Gallus gallus AP3M1 (AP-3 complex subunit mu-1) [Q5ZMP7]

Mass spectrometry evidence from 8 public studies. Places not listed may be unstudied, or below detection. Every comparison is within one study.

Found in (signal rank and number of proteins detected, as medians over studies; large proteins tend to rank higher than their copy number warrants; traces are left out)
  brain: no. 840 of 6300 (1 study)
  midbrain: no. 1200 of 5800 (1 study)
  chondrogenic micromass culture: no. 1300 of 5900 (1 study)
  bursa of Fabricius (Gallus gallus with Reticuloendotheliosis virus): no. 1300 of 5600 (1 study)
  DF-1 cells (Gallus gallus with Infectious bursal disease virus): no. 1500 of 2900 (1 study)
  DF-1 cells: no. 1500 of 2800 (1 study)
  liver: no. 2100 of 5300 (1 study)
  DT40 cells: no. 2200 of 5100 (2 studies, 1800 to 2500)

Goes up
  chondrogenic micromass cultures from chicken embryonic limb bud chondroprogenitor cells; day 15 vs day 1 of chondrogenic culture: 1.6× (n=3)
  chondrogenic micromass cultures from chicken embryonic limb bud chondroprogenitor cells; day 6 vs day 1 of chondrogenic culture: 1.7× (n=3)